# Streptolysin O versus C5a peptidase pull-down from undiluted human plasma (DDA)

Undiluted pooled human plasma was probed with two tagged proteins from Streptococcus pyogenes immobilised on Strep-Tactin resin: the cytolysin streptolysin O and the complement-cleaving C5a peptidase. Using one bacterial bait as the reference for the other separates toxin-preferring plasma binders from general anti-streptococcal antibody capture. Bound proteins were measured by label-free data-dependent mass spectrometry.

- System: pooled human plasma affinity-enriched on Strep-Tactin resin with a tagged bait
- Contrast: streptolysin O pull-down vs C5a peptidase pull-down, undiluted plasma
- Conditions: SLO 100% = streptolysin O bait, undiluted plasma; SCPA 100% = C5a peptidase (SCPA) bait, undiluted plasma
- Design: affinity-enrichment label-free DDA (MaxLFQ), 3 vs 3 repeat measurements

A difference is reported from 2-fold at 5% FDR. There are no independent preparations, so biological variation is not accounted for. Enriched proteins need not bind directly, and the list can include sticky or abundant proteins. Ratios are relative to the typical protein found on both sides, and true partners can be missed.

Of 77 proteins tested, 17 were enriched.

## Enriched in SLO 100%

| gene | protein id | factor | replicates agreeing | q |
| --- | --- | --- | --- | --- |
| APOE | P02649 | 9.3-fold | 3/3 | 7e-06 |
| C1QC | P02747 | 6.9-fold | 3/3 | 0.0009 |
| C1QB | P02746 | 6.8-fold | 3/3 | 0.0009 |
| C1S | P09871 | 6.4-fold | 3/3 | 0.0009 |
| C1R | P00736 | 5.1-fold | 3/3 | 0.0009 |
| C4BPA | P04003 | 4.8-fold | 3/3 | 0.001 |
| IGLV3-27 | P01718 | 4.6-fold | 3/3 | 0.0001 |
| IGHG4 | P01861 | 3.9-fold | 3/3 | 0.002 |
| CLU | P10909 | 3.2-fold | 3/3 | 0.0001 |
| C4B | P0C0L5 | 2.6-fold | 3/3 | 0.008 |
| C4A | P0C0L4 | 2.1-fold | 3/3 | 0.02 |

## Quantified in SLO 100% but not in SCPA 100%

| gene name | accession | replicates detected |
| --- | --- | --- |
| IGHV1-3/IGHV1-46/IGHV1-8/… | A0A0C4DH29 | 3/3 |
| C9 | P02748 | 3/3 |
| PLG | P00747 | 3/3 |
| C5 | P01031 | 3/3 |
| SERPING1 | P05155 | 3/3 |
| HPR | P00739 | 3/3 |

Apolipoprotein E (9.3-fold) leads, followed by C1q subunits B and C, C1s and C1r of the C1 complex, then C4b-binding protein and clusterin. Plasminogen, C5, C9 and C1 inhibitor were detected only with the streptolysin O bait. Replicates are repeated pull-downs from the same pooled plasma, so they do not capture variation between donors.